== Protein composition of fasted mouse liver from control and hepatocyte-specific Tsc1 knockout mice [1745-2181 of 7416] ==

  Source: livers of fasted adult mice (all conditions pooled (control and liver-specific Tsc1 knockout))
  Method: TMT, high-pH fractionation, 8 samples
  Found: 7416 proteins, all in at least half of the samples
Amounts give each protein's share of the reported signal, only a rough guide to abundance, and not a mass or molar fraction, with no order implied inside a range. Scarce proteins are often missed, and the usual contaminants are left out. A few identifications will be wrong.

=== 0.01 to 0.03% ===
  Aacs, Acetoacetyl-CoA synthetase
  Abcb8, Mitochondrial potassium channel ATP-binding subunit
  Abcc9, ATP-binding cassette sub-family C member 9
  Abcg2, Broad substrate specificity ATP-binding cassette transporter ABCG2
  Abhd11, sn-1-specific diacylglycerol lipase ABHD11
  Acbd3, Golgi resident protein GCP60
  Acnat1, Acyl-coenzyme A amino acid N-acyltransferase 1
  Adi1, Acireductone dioxygenase
  Adrm1, Proteasomal ubiquitin receptor ADRM1
  Afmid, Kynurenine formamidase
  Agk, Acylglycerol kinase, mitochondrial
  Akap1, A-kinase anchor protein 1, mitochondrial
  Akt2, RAC-beta serine/threonine-protein kinase
  Alg5, Dolichyl-phosphate beta-glucosyltransferase
  Als2, Alsin
  Alyref, THO complex subunit 4
  Ambp, Protein AMBP
  Ampd2, AMP deaminase 2
  Ankhd1, Ankyrin repeat and KH domain containing 1
  Ap3m1, AP-3 complex subunit mu-1
  Aprt, Adenine phosphoribosyltransferase
  Arfgap1, ADP-ribosylation factor GTPase-activating protein 1
  Arhgap1, Rho GTPase-activating protein 1
  Arhgap17, Rho GTPase-activating protein 17
  Arhgap5, Rho GTPase-activating protein 5
  Armc1, Armadillo repeat-containing protein 1
  Armt1, Damage-control phosphatase ARMT1
  Arvcf, Splicing regulator ARVCF
  Asgr1, Asialoglycoprotein receptor 1
  Aspscr1, Tether containing UBX domain for GLUT4
  Atad1, Outer mitochondrial transmembrane helix translocase
  Atg3, Ubiquitin-like-conjugating enzyme ATG3
  Atp5f1e, ATP synthase F(1) complex subunit epsilon, mitochondrial
  Atp5mf, ATP synthase F(0) complex subunit f, mitochondrial
  Atp5mk, ATP synthase F(0) complex subunit k, mitochondrial
  Atrx, Transcriptional regulator ATRX
  Atxn2l, Ataxin-2-like protein
  B2m, Beta-2-microglobulin
  Babam2, BRISC and BRCA1-A complex member 2
  Bag5, BAG family molecular chaperone regulator 5
  Bag6, Large proline-rich protein BAG6
  Bcas3, BCAS3 microtubule associated cell migration factor
  Bcs1l, Mitochondrial chaperone BCS1
  Brap, BRCA1-associated protein
  Bub3, Mitotic checkpoint protein BUB3
  C2cd2l, Phospholipid transfer protein C2CD2L
  Cab39, Calcium-binding protein 39
  Cask, Peripheral plasma membrane protein CASK
  Casp3, Caspase-3
  Casp6, Caspase-6
  Casp8, Caspase-8
  Ccar1, Cell division cycle and apoptosis regulator protein 1
  Ccdc25, Coiled-coil domain-containing protein 25
  Cd36, Platelet glycoprotein 4
  Cd38, ADP-ribosyl cyclase/cyclic ADP-ribose hydrolase 1
  Cdc42, Cell division control protein 42 homolog
  Cdc5l, Cell division cycle 5-like protein
  Cdh2, Cadherin-2
  Cdkn2aip, CDKN2A-interacting protein
  Celf1, CUGBP Elav-like family member 1
  Ces2c, Acylcarnitine hydrolase
  Ckap4, Cytoskeleton-associated protein 4
  Clpb, Mitochondrial disaggregase
  Clptm1, Putative lipid scramblase CLPTM1
  Cltb, Clathrin light chain B
  Cmpk2, UMP-CMP kinase 2, mitochondrial
  Coa7, Cytochrome c oxidase assembly factor 7
  Cog5, Conserved oligomeric Golgi complex subunit 5
  Col6a5, Collagen alpha-5(VI) chain
  Coq6, Ubiquinone biosynthesis monooxygenase COQ6, mitochondrial
  Coq9, Ubiquinone biosynthesis protein COQ9, mitochondrial
  Cpne3, Copine-3
  Cpsf1, Cleavage and polyadenylation specificity factor subunit 1
  Cpsf6, Cleavage and polyadenylation specificity factor subunit 6
  Creld2, Protein disulfide isomerase Creld2
  Crk, Adapter molecule crk
  Csnk1a1, Casein kinase I isoform alpha
  Csnk2a1, Casein kinase II subunit alpha
  Csnk2b, Casein kinase II subunit beta
  Ctbp1, C-terminal-binding protein 1
  Cyp2a4, Cytochrome P450 2A4
  Cyp2c54, Cytochrome P450 2C54
  Cyp2c70, Cytochrome P450 2C70
  Dag1, Dystroglycan 1
  Dap3, Small ribosomal subunit protein mS29
  Dcps, m7GpppX diphosphatase
  Dctn2, Dynactin subunit 2
  Ddt, D-dopachrome decarboxylase
  Ddx17, Probable ATP-dependent RNA helicase DDX17
  Ddx39b, Spliceosome RNA helicase Ddx39b
  Ddx42, ATP-dependent RNA helicase DDX42
  Dhcr24, Delta(24)-sterol reductase
  Diaph2, Protein diaphanous homolog 2
  Dis3, Exosome complex exonuclease RRP44
  Dis3l2, DIS3-like exonuclease 2
  Dkc1, H/ACA ribonucleoprotein complex subunit DKC1
  Dnajc10, DnaJ homolog subfamily C member 10
  Dnajc25, DnaJ homolog subfamily C member 25
  Dock7, Dedicator of cytokinesis protein 7
  Drg2, Developmentally-regulated GTP-binding protein 2
  Dst, Dystonin
  Dtnb, Dystrobrevin beta
  Ears2, Nondiscriminating glutamyl-tRNA synthetase EARS2, mitochondrial
  Ece1, Endothelin-converting enzyme 1
  Echdc2, Enoyl-CoA hydratase domain-containing protein 2, mitochondrial
  Ecm1, Extracellular matrix protein 1
  Ecsit, Evolutionarily conserved signaling intermediate in Toll pathway, mitochondrial
  Edc4, Enhancer of mRNA-decapping protein 4
  Edf1, Endothelial differentiation-related factor 1
  Efr3a, Protein EFR3 homolog A
  Ehd4, EH domain-containing protein 4
  Eif2b2, Translation initiation factor eIF2B subunit beta
  Eif2b4, Translation initiation factor eIF2B subunit delta
  Eif2b5, Translation initiation factor eIF2B subunit epsilon
  Eif4e, Eukaryotic translation initiation factor 4E
  Eif4g3, Eukaryotic translation initiation factor 4 gamma 3
  Eloa, Elongin-A
  Elob, Elongin-B
  Emc8, ER membrane protein complex subunit 8
  Eml4, Echinoderm microtubule-associated protein-like 4
  Epb41l1, Band 4.1-like protein 1
  Erp29, Endoplasmic reticulum resident protein 29
  Etnk2, Ethanolamine kinase 2
  Ewsr1, RNA-binding protein EWS
  Exoc1, Exocyst complex component 1
  Exoc2, Exocyst complex component 2
  Exoc8, Exocyst complex component 8
  Exosc10, Exosome complex component 10
  Faf2, FAS-associated factor 2
  Fam114a1, Protein Noxp20
  Fam83h, Protein FAM83H
  Farp1, FERM, ARHGEF and pleckstrin domain-containing protein 1
  Farp2, FERM, ARHGEF and pleckstrin domain-containing protein 2
  Fcho2, F-BAR domain only protein 2
  Fdx1, Adrenodoxin, mitochondrial
  Fubp1, Far upstream element-binding protein 1
  Fubp3, Far upstream element (FUSE) binding protein 3
  Fyco1, FYVE and coiled-coil domain-containing protein 1
  Gak, Cyclin-G-associated kinase
  Galk2, N-acetylgalactosamine kinase
  Galt, Galactose-1-phosphate uridylyltransferase
  Gclm, Glutamate--cysteine ligase regulatory subunit
  Get3, ATPase GET3
  Gfer, FAD-linked sulfhydryl oxidase ALR
  Glyr1, Cytokine-like nuclear factor N-PAC
  Gm2a, Ganglioside GM2 activator
  Gnb2, Guanine nucleotide-binding protein G(I)/G(S)/G(T) subunit beta-2
  Golga3, Golgin subfamily A member 3
  Gorasp2, Golgi reassembly-stacking protein 2
  Gpd1l, Glycerol-3-phosphate dehydrogenase 1-like protein
  Gprin3, G protein-regulated inducer of neurite outgrowth 3
  Grb2, Growth factor receptor-bound protein 2
  Grb7, Growth factor receptor-bound protein 7
  H1-5, Histone H1.5
  Hacd3, Very-long-chain (3R)-3-hydroxyacyl-CoA dehydratase 3
  Hao1, 2-Hydroxyacid oxidase 1
  Hdhd3, Haloacid dehalogenase-like hydrolase domain-containing protein 3
  Hexa, Beta-hexosaminidase subunit alpha
  Hm13, Signal peptide peptidase
  Hmgcs1, Hydroxymethylglutaryl-CoA synthase, cytoplasmic
  Hnmt, Histamine N-methyltransferase
  Hook1, Protein Hook homolog 1
  Hook3, Protein Hook homolog 3
  Hprt1, Hypoxanthine-guanine phosphoribosyltransferase
  Hsd17b7, 3-keto-steroid reductase/17-beta-hydroxysteroid dehydrogenase 7
  Hsd3b3/Hsd3b6, 3 beta-hydroxysteroid dehydrogenase/Delta 5-->4-isomerase type 3
  Hypk, Huntingtin-interacting protein K
  Idi1, Isopentenyl-diphosphate Delta-isomerase 1
  Ido2, Indoleamine 2,3-dioxygenase 2
  Ifih1, Interferon-induced helicase C domain-containing protein 1
  Ik, Protein Red
  Il1rap, Interleukin-1 receptor accessory protein
  Impa1, Inositol monophosphatase 1
  Itga5, Integrin alpha-5
  Itih3, Inter-alpha-trypsin inhibitor heavy chain H3
  Itprid2, Protein ITPRID2
  Ivns1abp, Influenza virus NS1A-binding protein homolog
  Iyd, Iodotyrosine deiodinase 1
  Keg1, Glycine N-acyltransferase-like protein Keg1
  Kgd4, Alpha-ketoglutarate dehydrogenase component 4
  Khk, Ketohexokinase
  Kng2, Kininogen 2
  Kpna1, Importin subunit alpha-5
  Larp4, La-related protein 4
  Lpin2, Phosphatidate phosphatase LPIN2
  Lrpap1, Alpha-2-macroglobulin receptor-associated protein
  Lrrc59, Leucine-rich repeat-containing protein 59
  Luc7l2, Putative RNA-binding protein Luc7-like 2
  Luc7l3, Luc7-like protein 3
  Lyn, Tyrosine-protein kinase Lyn
  Lyplal1, Lysophospholipase-like protein 1
  Man2b2, Epididymis-specific alpha-mannosidase
  Manba, Beta-mannosidase
  Map3k5, Mitogen-activated protein kinase kinase kinase 5
  Mcts1, Malignant T-cell-amplified sequence 1
  Memo1, Protein MEMO1
  Mfn1, Mitofusin-1
  Mmaa, Methylmalonic aciduria type A homolog, mitochondrial
  Mmab, Corrinoid adenosyltransferase MMAB
  Mocs3, Adenylyltransferase and sulfurtransferase MOCS3
  Mpc1, Mitochondrial pyruvate carrier 1
  Mrpl1, Large ribosomal subunit protein uL1m
  Mrpl19, Large ribosomal subunit protein bL19m
  Mrpl39, Large ribosomal subunit protein mL39
  Mrps22, Small ribosomal subunit protein mS22
  Mrps31, Small ribosomal subunit protein mS31
  Mrps35, Small ribosomal subunit protein mS35
  Mrps9, Small ribosomal subunit protein uS9m
  Mrrf, Ribosome-recycling factor, mitochondrial
  Mta2, Metastasis-associated protein MTA2
  Mtm1, Myotubularin
  Mtrex, Exosome RNA helicase MTR4
  Mtx1, Metaxin-1
  Mug2, Murinoglobulin-2
  Myo9b, Myosin IXb
  Myof, Myoferlin
  Naa10, N-alpha-acetyltransferase 10
  Nae1, NEDD8-activating enzyme E1 regulatory subunit
  Naga, Alpha-N-acetylgalactosaminidase
  Nat2, Arylamine N-acetyltransferase 2
  Nat8f1/Nat8b-ps, N-acetyltransferase 8F1
  Nck1, SH2/SH3 adapter protein Nck1
  Ndufa5, NADH dehydrogenase [ubiquinone] 1 alpha subcomplex subunit 5
  Ndufaf4, NADH dehydrogenase [ubiquinone] 1 alpha subcomplex assembly factor 4
  Ndufb5, NADH dehydrogenase [ubiquinone] 1 beta subcomplex subunit 5, mitochondrial
  Ndufb7, NADH dehydrogenase [ubiquinone] 1 beta subcomplex subunit 7
  Ndufc2, NADH dehydrogenase [ubiquinone] 1 subunit C2
  Ndufs6, NADH dehydrogenase [ubiquinone] iron-sulfur protein 6, mitochondrial
  Ndufv3, NADH:ubiquinone oxidoreductase core subunit V3
  Nedd4, E3 ubiquitin-protein ligase NEDD4
  Nemf, Ribosome quality control complex subunit NEMF
  Ngly1, Peptide-N(4)-(N-acetyl-beta-glucosaminyl)asparagine amidase
  Nherf2, Na(+)/H(+) exchange regulatory cofactor NHE-RF2
  Niban1, Protein Niban 1
  Nid1, Nidogen-1
  Nlrx1, NLR family member X1
  Nmi, N-myc-interactor
  Nolc1, Nucleolar and coiled-body phosphoprotein 1
  Npc1, NPC intracellular cholesterol transporter 1
  Nsfl1c, NSFL1 cofactor p47
  Nub1, NEDD8 ultimate buster 1
  Nup133, Nuclear pore complex protein Nup133
  Nup153, Nuclear pore complex protein Nup153
  Nup155, Nuclear pore complex protein Nup155
  Nup160, Nuclear pore complex protein Nup160
  Os9, Protein OS-9
  Otub1, Ubiquitin thioesterase OTUB1
  Palmd, Palmdelphin
  Pank1, Pantothenate kinase 1
  Parp3, Protein mono-ADP-ribosyltransferase PARP3
  Parp4, Protein mono-ADP-ribosyltransferase PARP4
  Pcmt1, Protein-L-isoaspartate(D-aspartate) O-methyltransferase
  Pdap1, 28 kDa heat- and acid-stable phosphoprotein
  Pdcd6, Programmed cell death protein 6
  Pde2a, cGMP-dependent 3',5'-cyclic phosphodiesterase
  Pex11a, Peroxisomal membrane protein 11A
  Pfkm, ATP-dependent 6-phosphofructokinase, muscle type
  Pgghg, Protein-glucosylgalactosylhydroxylysine glucosidase
  Pgls, 6-phosphogluconolactonase
  Pgrmc2, Membrane-associated progesterone receptor component 2
  Phkg2, Phosphorylase b kinase gamma catalytic chain, liver/testis isoform
  Phldb2, Pleckstrin homology-like domain family B member 2
  Pik3c2a, Phosphatidylinositol 4-phosphate 3-kinase C2 domain-containing subunit alpha
  Pir, Pirin
  Plbd1, Phospholipase B-like 1
  Plbd2, Putative phospholipase B-like 2
  Pnpo, Pyridoxine-5'-phosphate oxidase
  Ppfibp1, Liprin-beta-1
  Ppip5k2, Inositol hexakisphosphate and diphosphoinositol-pentakisphosphate kinase 2
  Ppm1b, Protein phosphatase 1B
  Ppm1g, Protein phosphatase 1G
  Ppp2r2a, Serine/threonine-protein phosphatase 2A 55 kDa regulatory subunit B alpha isoform
  Ppp6r1, Serine/threonine-protein phosphatase 6 regulatory subunit 1
  Prkag1, 5'-AMP-activated protein kinase subunit gamma-1
  Prkar1a, cAMP-dependent protein kinase type I-alpha regulatory subunit
  Prox1, Prospero homeobox protein 1
  Prpf3, U4/U6 small nuclear ribonucleoprotein Prp3
  Prpf31, U4/U6 small nuclear ribonucleoprotein Prp31
  Prps2, Ribose-phosphate pyrophosphokinase 2
  Prpsap1, Phosphoribosyl pyrophosphate synthase-associated protein 1
  Psmb2, Proteasome subunit beta type-2
  Psmb6, Proteasome subunit beta type-6
  Psmd5, 26S proteasome non-ATPase regulatory subunit 5
  Psmd7, 26S proteasome non-ATPase regulatory subunit 7
  Psmd8, 26S proteasome non-ATPase regulatory subunit 8
  Psmd9, 26S proteasome non-ATPase regulatory subunit 9
  Ptma, Prothymosin alpha
  Ptrh2, Peptidyl-tRNA hydrolase 2, mitochondrial
  Pxn, Paxillin
  Rab3gap1, Rab3 GTPase-activating protein catalytic subunit
  Rab3gap2, Rab3 GTPase-activating protein non-catalytic subunit
  Rab5c, Ras-related protein Rab-5C
  Rab6a, Ras-related protein Rab-6A
  Rab8a, Ras-related protein Rab-8A
  Rab9a, Ras-related protein Rab-9A
  Rad21, Double-strand-break repair protein rad21 homolog
  Raph1, Ras association (RalGDS/AF-6) and pleckstrin homology domains 1
  Rars2, Probable arginine--tRNA ligase, mitochondrial
  Rbm10, RNA-binding protein 10
  Rbm39, RNA-binding protein 39
  Rcc1, Regulator of chromosome condensation
  Rcc2, Protein RCC2
  Rcn1, Reticulocalbin-1
  Rdh11, Retinol dehydrogenase 11
  Rdh16, Retinol dehydrogenase 16
  Rhot1, Mitochondrial Rho GTPase 1
  Rpa1, Replication protein A 70 kDa DNA-binding subunit
  Rpl14, Large ribosomal subunit protein eL14
  Rpl15, Large ribosomal subunit protein eL15
  Rpl23a, Large ribosomal subunit protein uL23
  Rpl27a, Large ribosomal subunit protein uL15
  Rpl35a, Large ribosomal subunit protein eL33
  Rpl37, Large ribosomal subunit protein eL37
  Rpl38, Large ribosomal subunit protein eL38
  Rps7, Small ribosomal subunit protein eS7
  Rsl1d1, Ribosomal L1 domain-containing protein 1
  Rufy3, Protein RUFY3
  Samd9l, Sterile alpha motif domain-containing protein 9-like
  Sar1a, small monomeric GTPase
  Scarb1, Scavenger receptor class B member 1
  Sec16b, Protein transport protein Sec16B
  Sel1l, Protein sel-1 homolog 1
  Selenoo, Protein adenylyltransferase SelO, mitochondrial
  Septin2, Septin-2
  Serpinb9, Leukocyte elastase inhibitor
  Serpinf2, Alpha-2-antiplasmin
  Serpinh1, Serpin H1
  Sf1, Splicing factor 1
  Sh3bgrl, Adapter Sh3bgrl
  Sh3bgrl2, SH3 domain-binding glutamic acid-rich-like protein 2
  Sin3a, Paired amphipathic helix protein Sin3a
  Skic2, Superkiller complex protein 2
  Skt, Sickle tail protein
  Slc16a1, Monocarboxylate transporter 1
  Slc25a16, Solute carrier family 25 member 16
  Slc25a21, Mitochondrial 2-oxodicarboxylate carrier
  Slc25a23, Mitochondrial adenyl nucleotide antiporter SLC25A23
  Slc25a45, Solute carrier family 25 member 45
  Slc27a4, Long-chain fatty acid transport protein 4
  Slc3a2, Amino acid transporter heavy chain SLC3A2
  Slco1a4, Solute carrier organic anion transporter family member 1A4
  Slmap, Sarcolemmal membrane-associated protein
  Smarca4, SWI/SNF-related matrix-associated actin-dependent regulator of chromatin subfamily A member 4
  Smu1, WD40 repeat-containing protein SMU1
  Snap23, Synaptosomal-associated protein 23
  Snrnp70, U1 small nuclear ribonucleoprotein 70 kDa
  Snrpb/Snrpn, Small nuclear ribonucleoprotein-associated protein B
  Snta1, Alpha-1-syntrophin
  Soat2, Sterol O-acyltransferase 2
  Spart, Spartin
  Spg7, Mitochondrial inner membrane m-AAA protease component paraplegin
  Srr, Serine racemase
  Srsf5, Serine/arginine-rich splicing factor 5
  Srsf6, Serine/arginine-rich splicing factor 6
  Ssbp1, Single-stranded DNA-binding protein, mitochondrial
  St3gal5, Lactosylceramide alpha-2,3-sialyltransferase
  Stab1, Stabilin-1
  Stat6, Signal transducer and transcription activator 6
  Sts, Steryl-sulfatase
  Stt3b, Dolichyl-diphosphooligosaccharide--protein glycosyltransferase subunit STT3B
  Stxbp3, Syntaxin-binding protein 3
  Sub1, Activated RNA polymerase II transcriptional coactivator p15
  Sugct, Succinyl-CoA:glutarate CoA-transferase
  Sult5a1, Sulfotransferase
  Sun2, SUN domain-containing protein 2
  Syap1, Synapse-associated protein 1
  Syne2, Nesprin-2
  Tagln, Transgelin
  Tap2, Antigen peptide transporter 2
  Tbc1d8b, TBC1 domain family member 8B
  Tbc1d9b, TBC1 domain family member 9B
  Tbca, Tubulin-specific chaperone A
  Tbcd, Tubulin-specific chaperone D
  Tbcel, Tubulin-specific chaperone cofactor E-like protein
  Tbrg4, FAST kinase domain-containing protein 4
  Tcirg1, V-type proton ATPase subunit a
  Tcof1, Treacle protein
  Tex2, Testis-expressed protein 2
  Tf, Serotransferrin
  Tgfbi, Transforming growth factor-beta-induced protein ig-h3
  Thoc2, THO complex subunit 2
  Timm10, Mitochondrial import inner membrane translocase subunit Tim10
  Timm13, Mitochondrial import inner membrane translocase subunit Tim13
  Tinagl1, Tubulointerstitial nephritis antigen-like
  Tjp3, Tight junction protein ZO-3
  Tm9sf2, Transmembrane 9 superfamily member 2
  Tmed10, Transmembrane emp24 domain-containing protein 10
  Tmed4, Transmembrane emp24 domain-containing protein 4
  Tmed5, Transmembrane emp24 domain-containing protein 5
  Tmem135, Transmembrane protein 135
  Tmem30a, Cell cycle control protein 50A
  Tmem33, Transmembrane protein 33
  Tmpo, Lamina-associated polypeptide 2, isoforms alpha/zeta
  Tmsb4x, Thymosin beta-4
  Tnpo1, Transportin-1
  Tomm40, Mitochondrial import receptor subunit TOM40 homolog
  Tor1aip2, Torsin-1A-interacting protein 2
  Tpm1, Tropomyosin 1, alpha
  Tpm3-rs7, Tropomyosin 3, related sequence 7
  Tra2a, Transformer-2 protein homolog alpha
  Trmt10c, tRNA methyltransferase 10 homolog C
  Trrap, Transformation/transcription domain-associated protein
  Tsfm, Elongation factor Ts, mitochondrial
  Tsg101, Tumor susceptibility gene 101 protein
  Ttc36, Tetratricopeptide repeat protein 36
  Ttll12, Tubulin--tyrosine ligase-like protein 12
  Txn2, Thioredoxin, mitochondrial
  U2af1, Splicing factor U2AF 35 kDa subunit
  U2surp, U2 snRNP-associated SURP motif-containing protein
  Uap1l1, UDP-N-acetylhexosamine pyrophosphorylase-like protein 1
  Uba3, NEDD8-activating enzyme E1 catalytic subunit
  Ube2l3, Ubiquitin-conjugating enzyme E2 L3
  Ubqln1, Ubiquilin-1
  Ubxn4, UBX domain-containing protein 4
  Ufd1, Ubiquitin recognition factor in ER-associated degradation protein 1
  Ugt2b35, UDP-glucuronosyltransferase
  Upf2, Regulator of nonsense transcripts 2
  Uqcrq, Cytochrome b-c1 complex subunit 8
  Usp10, Ubiquitin carboxyl-terminal hydrolase 10
  Usp39, Ubiquitin carboxyl-terminal hydrolase 39
  Vac14, Protein VAC14 homolog
  Vcpip1, Deubiquitinating protein VCPIP1
  Vdac2, Non-selective voltage-gated ion channel VDAC2
  Vps36, Vacuolar protein-sorting-associated protein 36
  Vps45, Vacuolar protein sorting-associated protein 45
  Vps4b, Vacuolar protein sorting-associated protein 4B
  Vps51, Vacuolar protein sorting-associated protein 51 homolog
  Vwf, von Willebrand factor
  Wapl, Wings apart-like protein homolog
  Wdr91, WD repeat-containing protein 91
  Wnk1, Serine/threonine-protein kinase WNK1
  Xrn1, 5'-3' exoribonuclease 1
  Ylpm1, YLP motif-containing protein 1
  Ywhab, 14-3-3 protein beta/alpha
  Zfr, Zinc finger RNA-binding protein
  Zfyve1, Zinc finger FYVE domain-containing protein 1
  Znf638, Zinc finger protein 638